== Gcc2 (GRIP and coiled-coil domain-containing protein 2), Rattus norvegicus ==

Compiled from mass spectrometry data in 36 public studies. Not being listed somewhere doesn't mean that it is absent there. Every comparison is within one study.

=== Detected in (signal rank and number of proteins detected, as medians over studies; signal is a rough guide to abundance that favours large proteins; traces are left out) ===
- INS-1E cells [no. 320 of 10000 (1 study)]
- neurointermediate lobe of pituitary [no. 820 of 7400 (2 studies, 780 to 850)]
- lateral septum [no. 840 of 3800 (1 study)]
- astrocytes [no. 910 of 3700 (1 study)]
- INS-1 832/13 cells [no. 970 of 3200 (1 study)]
- cortical neurons [no. 1400 of 4700 (1 study)]
- medial amygdala [no. 1500 of 4500 (1 study)]
- prostate [no. 1400 of 3900 (1 study)]
- hippocampus [no. 2600 of 6800 (4 studies, 1700 to 5400)]
- primitive heart tube [no. 2600 of 7100 (1 study)]
- spermatids [no. 2100 of 4200 (1 study)]
- heart primordium [no. 2800 of 7200 (1 study)]
- heart [no. 2700 of 6700 (1 study)]
- spinal cord [no. 2600 of 6000 (2 studies)]
- R28 cells [no. 2200 of 4200 (1 study)]
- frontal cortex [no. 2700 of 5800 (2 studies, 2200 to 3100)]
- INS-1 cells [no. 2500 of 5000 (1 study)]
- spermatocytes [no. 2400 of 4300 (1 study)]
- liver [no. 2400 of 3800 (6 studies, 1800 to 3900)]
- cultured neuronal cells [no. 3300 of 6300 (1 study)]
- medial prefrontal cortex [no. 2800 of 4500 (1 study)]
- bone marrow mesenchymal stromal cells [no. 3600 of 7300 (1 study)]
- nucleus accumbens [no. 3300 of 5900 (2 studies, 2200 to 4400)]
- cardiomyocytes [no. 3300 of 5500 (1 study)]
- NR8383 cells [no. 3500 of 6000 (1 study)]
- kidney tubules [no. 3700 of 5900 (1 study)]
- right atrium [no. 4000 of 5700 (1 study)]

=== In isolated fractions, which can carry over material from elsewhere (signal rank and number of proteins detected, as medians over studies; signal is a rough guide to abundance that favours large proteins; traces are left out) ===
- INS-1E cells, cytoplasm [no. 340 of 6800 (1 study)]
- INS-1E cells, membranes [no. 450 of 9300 (1 study)]
- INS-1E cells, nucleus [no. 1200 of 9300 (1 study)]

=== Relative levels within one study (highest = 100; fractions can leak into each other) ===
- fractions of INS-1E cells: cytoplasm 100, whole 70, membranes 47, nucleus 21

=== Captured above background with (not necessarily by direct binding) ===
- AKAP2 immunoprecipitation vs control IgG, in anti-AKAP2 immunoprecipitations from primary rat cardiac fibroblasts: quantified only in AKAP2 IP (n=3)

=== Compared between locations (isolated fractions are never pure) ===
- membrane fraction vs total lysate, in Rattus norvegicus INS-1E cells: 1.7x lower (n=3)
- nucleus vs total lysate, in Rattus norvegicus INS-1E cells: 3.3x lower (n=3)